# HECT-type E3 ubiquitin transferase (I79_006430), Cricetulus griseus [G3H7T9]

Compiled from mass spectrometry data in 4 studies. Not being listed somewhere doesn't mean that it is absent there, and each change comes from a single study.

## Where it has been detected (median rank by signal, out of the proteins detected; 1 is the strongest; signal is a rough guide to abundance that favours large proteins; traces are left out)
CHO-K1 cells; rank 200 of 4400 (3 studies, 120 to 1500)
CHO-K1GS cells; rank 720 of 4700 (1 study)

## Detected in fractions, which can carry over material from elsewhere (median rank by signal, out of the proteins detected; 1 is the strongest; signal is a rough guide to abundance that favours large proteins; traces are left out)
CHO cells, subcellular fractions pooled; rank 520 of 4600 (1 study)